== Felis catus SFXN3 (Sidoreflexin) [A0ABI7WZG2] ==

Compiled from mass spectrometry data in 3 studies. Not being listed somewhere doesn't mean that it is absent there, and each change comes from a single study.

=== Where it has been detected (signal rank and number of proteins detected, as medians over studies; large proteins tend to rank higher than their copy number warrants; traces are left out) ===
connective tissue [no. 660 of 1800 (1 study)]
renal medulla [no. 1300 of 2400 (1 study)]
renal cortex [no. 1400 of 2600 (1 study)]
oocytes [no. 2100 of 3200 (1 study)]